## Chaetomium thermophilum CTHT_0001860, Steroid 5-alpha reductase C-terminal domain-containing protein

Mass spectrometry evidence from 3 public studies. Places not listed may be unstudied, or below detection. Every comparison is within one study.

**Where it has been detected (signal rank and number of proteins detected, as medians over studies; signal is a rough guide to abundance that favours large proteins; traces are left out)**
- cultured cells — rank 980 of 5000 (1 study)
- mycelium — rank 1400 of 3700 (1 study)

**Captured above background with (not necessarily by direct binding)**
- anti-FLAG pull-downs from Chaetomium thermophilum membranes; SND3-TwinStrep/CCDC47-FLAG pull-down vs wild-type control pull-down: quantified only in SND3/CCDC47 IP (n=4)
- ribosome-pellet fraction of anti-FLAG pull-downs from Chaetomium thermophilum membranes; SND3-TwinStrep/CCDC47-FLAG pull-down vs wild-type control pull-down, both in the ribosome-pellet fraction: quantified only in SND3/CCDC47 pellet (n=4)